LNPK – Endoplasmic reticulum junction formation protein lunapark in Sus scrofa [F1RZH8]

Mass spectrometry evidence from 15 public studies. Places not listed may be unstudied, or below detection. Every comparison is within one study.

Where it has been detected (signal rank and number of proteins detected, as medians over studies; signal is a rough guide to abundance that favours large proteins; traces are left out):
* pituitary gland | rank 540 of 6400 (1 study)
* longissimus dorsi muscle | rank 930 of 5100 (1 study)
* left ventricle | rank 1200 of 5000 (1 study)
* left atrium | rank 1300 of 5200 (1 study)
* right ventricle | rank 1400 of 5000 (1 study)
* right atrium | rank 1600 of 5200 (1 study)
* heart | rank 1200 of 2400 (1 study)
* caudate nucleus | rank 1800 of 5100 (1 study)
* lung | rank 2000 of 6100 (1 study)
* skeletal muscle | rank 1400 of 3000 (1 study)
* cerebral cortex | rank 2000 of 4600 (1 study)
* pancreatic ductal organoids | rank 2800 of 8300 (1 study)
* anterior pituitary cells | rank 2500 of 6400 (1 study)
* lung | rank 2200 of 4600 (1 study)
* endometrium | rank 2500 of 5100 (1 study)
* pancreas | rank 2900 of 6500 (2 studies, 2400 to 3400)
* jejunum | rank 2200 of 3500 (1 study)
* duodenum | rank 2300 of 3500 (1 study)
* liver | rank 3900 of 5600 (1 study)